APZ42_015039 (Coatomer subunit beta) in Daphnia magna [A0A162P536]

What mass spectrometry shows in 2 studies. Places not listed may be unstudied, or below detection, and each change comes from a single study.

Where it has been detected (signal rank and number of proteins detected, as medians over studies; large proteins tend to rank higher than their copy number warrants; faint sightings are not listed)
- gut; #590 of 5000 (1 study)
- whole organism; #460 of 2300 (1 study)
- whole body; #850 of 4400 (1 study)